## Homo sapiens SSBP2 Single-stranded DNA-binding protein 2

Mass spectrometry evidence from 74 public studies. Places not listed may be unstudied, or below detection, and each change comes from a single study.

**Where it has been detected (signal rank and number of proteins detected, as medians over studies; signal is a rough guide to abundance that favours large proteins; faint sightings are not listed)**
cortical plate  #910 of 2600 (1 study)
brain organoids (Homo sapiens with Oropouche virus)  #1700 of 5200 (1 study)
BE(2)-C cells  #2100 of 7400 (1 study)
pancreatic islets  #2100 of 6900 (1 study)
induced neurons  #2500 of 8700 (2 studies, 1800 to 3200)
ventricular zone  #1400 of 2600 (1 study)
AML cells  #2200 of 5400 (2 studies, 1800 to 2600)
OCI cells  #1600 of 2600 (1 study)
SUM159PT cells  #2900 of 6400 (3 studies, 2100 to 5000)
Jurkat cells  #2900 of 6500 (7 studies, 1300 to 4500)
cerebral organoids  #3000 of 6800 (3 studies, 2400 to 4700)
mobilized peripheral blood CD34+ cells  #3400 of 8300 (1 study)
exocrine pancreas  #3300 of 6700 (1 study)
SK-N-BE(2) cells  #3300 of 6800 (2 studies, 3200 to 3400)
neurons  #3000 of 5800 (1 study)
THP-1 macrophages  #3100 of 5600 (2 studies, 2700 to 3500)
leukemic stem/progenitor cells  #3800 of 7800 (1 study)
SEM cells  #3900 of 8100 (1 study)
CD34+ bone marrow cells  #2800 of 4100 (1 study)
MCF-7 cells  #4000 of 8200 (2 studies, 3500 to 4500)
iPS cells  #2900 of 4300 (1 study)
K562 cells  #3700 of 6900 (3 studies, 2700 to 3900)
MEG-01 cells  #3800 of 7300 (2 studies, 3600 to 4000)
iPSC-derived cardiomyocytes  #4300 of 8600 (2 studies, 1100 to 7500)
differentiated neural progenitor cells  #3600 of 5900 (1 study)
AML blasts  #3500 of 5000 (1 study)
double-positive cells  #3700 of 5800 (1 study)
Flp-In T-REx 293 cells  #4600 of 8300 (1 study)
A2780 cells  #4400 of 7600 (2 studies, 3800 to 5000)
cancer cell lines  #4300 of 7300 (1 study)
CD34+ hematopoietic stem/progenitor cells  #4300 of 7000 (1 study)
medulloblastoma  #4500 of 7200 (1 study)
HEK293 cells  #5000 of 8700 (1 study)
GSC456 glioblastoma stem cells  #4600 of 7000 (1 study)
NALM-6 cells  #5100 of 8100 (1 study)
MM.1S cells  #4800 of 6900 (2 studies, 4600 to 4900)
HEK293T cells  #5600 of 8600 (2 studies, 5000 to 6300)
Merkel cell carcinoma xenograft tumor (Homo sapiens with Mus musculus)  #7100 of 11000 (1 study)

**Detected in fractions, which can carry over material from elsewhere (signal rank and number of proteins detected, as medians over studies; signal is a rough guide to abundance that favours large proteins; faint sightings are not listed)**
HEK293F cells, nucleus  #1100 of 5100 (1 study)

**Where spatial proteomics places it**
nucleus/chromatin  U2OS cells

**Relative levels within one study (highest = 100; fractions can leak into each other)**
soft tissue cancer cell lines 100, haematopoietic and lymphoid cancer cell lines 100, autonomic ganglia cancer cell lines 68, bone cancer cell lines 63, down to pleura cancer cell lines 12
COG-LL-394h cells 100, Kasumi-9 cells 74, MHH-CALL-4 cells 63, COG-LL-355h cells 59, down to MOLT-16 cells 12
Jurkat cells 100, SK-N-AS cells 53, HEK293T cells 6, CAL-33 cells 3

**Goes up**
polychromatophilic stage vs late basophilic stage [FACS-sorted erythroid cells from in vitro differentiation of human CD34+ hematopoietic stem and progenitor cells]: 1.6x (n=4)
Ngn2-induced neurons (18 days) vs hiPSCs [human hiPSC-derived Ngn2-induced neurons vs human hiPSCs]: 2.2x (n=2)
day 7 of neuronal induction vs undifferentiated iPSCs [human iPSC-derived cells carrying doxycycline-inducible NGN2, cultured feeder-free]: 2.7x (n=3)
day 14 of neuronal induction vs undifferentiated iPSCs [human iPSC-derived cells carrying doxycycline-inducible NGN2, cultured feeder-free]: 1.8x (n=3)
tamoxifen-resistant (TAMR) vs parental, both serum-starved and unstimulated [human MCF7 breast cancer cells]: 1.6x (n=3)
long-term estrogen deprivation vs parental regular medium [human MCF7 breast cancer cells]: 1.7x (n=3)
DOT1L inhibitor plus EZH2 inhibitor vs DMSO [human OCI-Ly8 diffuse large B cell lymphoma cells]: 1.9x (n=4)
FT671 vs DMSO, undifferentiated [human SH-SY5Y neuroblastoma cells]: 1.9x (n=3)
retinoic acid in 10% FBS for 6 days vs undifferentiated [human SH-SY5Y neuroblastoma cells]: 1.8x (n=3)
retinoic acid then retinoic acid plus TPA in 10% FBS for 6 days vs undifferentiated [human SH-SY5Y neuroblastoma cells]: 3.4x (n=3)
retinoic acid then retinoic acid plus TPA in 3% FBS for 6 days vs undifferentiated [human SH-SY5Y neuroblastoma cells]: 4x (n=3)
PMA-differentiated M0 macrophages vs undifferentiated THP-1 monocytes [PMA-differentiated human THP-1 macrophages vs human THP-1 cells]: 2.2x (n=3)

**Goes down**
EBV infection (2 days) vs uninfected [primary B cells isolated from human peripheral blood and cultured]: 1.6x (n=3)
hypoxia (1% O2, 1 week) vs normoxia (21% O2) [human HEK293 wild-type cells]: 1.6x (n=3)
doxycycline-induced SPG7 E409Q vs uninduced (DMSO) [human HEK cells with inducible His-tagged SPG7]: 2.1x (n=5)
14 days on 2D polystyrene vs day 0 [CD34-positive hematopoietic stem cells from mobilized peripheral blood of healthy donors, expanded in vitro]: 2.6x (n=4)
14 days on 3D PDMS scaffolds vs day 0 [CD34-positive hematopoietic stem cells from mobilized peripheral blood of healthy donors, expanded in vitro]: 2x (n=4)
ATG12 knockout vs wild type [human H9 embryonic stem cell-derived induced neurons at day 20 of differentiation]: 1.3x (n=4)
day 60 vs day 5 of maturation, cTnC D65A mutant [human iPSC-derived cardiomyocytes]: 2.6x (n=3)
TR-57 (150 nM, 48 h) vs DMSO vehicle [human MDA-MB-231 triple-negative breast cancer cells]: 2x (n=11)
day 120 vs day 40 in hSYN1::dTomato+ neurons [hSYN1::dTomato-positive cells FACS-sorted from telencephalic organoids grown from human H9 dual reporter stem cells]: 2.4x (n=3)
day 59 duct-like organoids vs day 13 pancreatic progenitors [pancreatic cells differentiated in vitro from human embryonic stem cell line HUES8]: 1.8x (n=3)
12 h after enzymatic dissociation vs undissociated monolayer [human induced pluripotent stem cell-derived retinal pigment epithelium monolayers]: 1.4x (n=3)
48 h after enzymatic dissociation vs undissociated monolayer [human induced pluripotent stem cell-derived retinal pigment epithelium monolayers]: 1.6x (n=3)
Pladienolide B (1.5 nM, 48 h) vs untreated [human SW620 colorectal adenocarcinoma cells]: 1.4x (n=3)

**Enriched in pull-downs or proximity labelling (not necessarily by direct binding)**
EYA4-APEX vs cytosolic APEX [APEX proximity-labelling streptavidin pull-downs from human HEK293 cells expressing mu-opioid receptor]: 27x (n=3)

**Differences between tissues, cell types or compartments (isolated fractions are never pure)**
nuclear fraction vs cytoplasmic fraction [Homo sapiens HEK293F cells]: quantified only in nucleus input (n=4)
nucleus vs whole cell input [human neural stem cells]: 1.7x higher (n=4)
nucleus vs cytosol [human neural stem cells]: 2x higher (n=4)
hSYN1::dTomato+ neurons vs SOX2::EGFP+ progenitors at day 40 [Homo sapiens]: 2.4x higher (n=3)
hSYN1::dTomato+ neurons vs SOX2::EGFP+ progenitors at day 60 [Homo sapiens]: 1.8x higher (n=3)
islets vs exocrine tissue, non-pregnant [Homo sapiens]: 1.8x higher (n=6)

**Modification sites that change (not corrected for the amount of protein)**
S321 phosphorylation (P81877): SARS-CoV-2 infection (24 h) vs mock [human A549-ACE2 cells]: 1.9x lower (n=3)
S321 phosphorylation (P81877): 10% serum (10 min) vs untreated [human cardiac myocytes (HCM) in culture]: 1.9x lower (n=4)
S321 phosphorylation (P81877): 4 days vs 0 min of differentiation [human pluripotent stem cells differentiating into cerebral organoids]: 1.9x higher (n=4)
S321 phosphorylation (P81877): 8 days vs 0 min of differentiation [human pluripotent stem cells differentiating into cerebral organoids]: 1.5x higher (n=4)
S321 phosphorylation (P81877): 10 µM ALGERNON (72 h) vs untreated [human U251 glioblastoma cells]: 3.2x lower (n=4)
S326 phosphorylation (P81877): 4 days vs 0 min of differentiation [human pluripotent stem cells differentiating into cerebral organoids]: 2.4x higher (n=4)
S326 phosphorylation (P81877): 8 days vs 0 min of differentiation [human pluripotent stem cells differentiating into cerebral organoids]: 1.8x higher (n=4)
T333 phosphorylation (P81877): 10% serum (10 min) vs untreated [human BT-474 cells]: 2.3x higher (n=4)
T333 phosphorylation (P81877): 10% serum (10 min) vs untreated [human cardiac myocytes (HCM) in culture]: 4x higher (n=4)
T333 phosphorylation (P81877): 10% serum (10 min) vs untreated [human ML-1 cells]: 3.3x higher (n=4)